**Gamma-glutamyltranspeptidase 1 (C53D5.5), Caenorhabditis elegans**

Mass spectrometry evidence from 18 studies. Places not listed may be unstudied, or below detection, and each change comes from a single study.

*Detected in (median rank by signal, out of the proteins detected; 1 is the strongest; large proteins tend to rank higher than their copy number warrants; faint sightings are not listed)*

intestine; #840 of 1800 (1 study)
young adult; #1500 of 5200 (2 studies)
whole animal; #2600 of 5000 (3 studies, 2400 to 3600)
larva; #2100 of 3300 (1 study)
whole organism; #2600 of 4700 (4 studies, 1800 to 3000)
whole body; #3200 of 5100 (2 studies, 2900 to 3400)

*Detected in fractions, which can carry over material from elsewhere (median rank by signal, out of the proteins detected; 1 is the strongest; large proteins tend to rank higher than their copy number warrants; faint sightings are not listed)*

whole animal, polysomes; #820 of 2900 (1 study)

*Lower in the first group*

whole L1 larvae of Caenorhabditis elegans (wild type N2); UV-B (60 mJ/cm2, 6 h) vs mock treatment: 1.8× (n=5)
whole L1 larvae of Caenorhabditis elegans lin-52(n771) mutants; UV-B (60 mJ/cm2, 6 h) vs mock treatment: 1.6× (n=5)
insoluble fraction of lysate from non-synchronized hsp-17 deletion Caenorhabditis elegans heated at 37 °C; added Sip1 vs no added chaperone: 1.7× (n=4)
whole adult C. elegans worms; daf-2(e1370) vs wild type, both at day 15 of adulthood: 4.4× (n=4)
whole 4-day-old adult Caenorhabditis elegans EG1285 unc-47p::GFP GABAergic reporter worms; 200 µg/mL silica nanoparticles vs water mock control: 1.6× (n=6)

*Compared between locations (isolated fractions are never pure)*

Caenorhabditis elegans; gonad vs intestine, tissue pooled from five worms: quantified only in intestine, 5 worms (n=4)
Caenorhabditis elegans; gonad vs intestine: quantified only in intestine (n=3)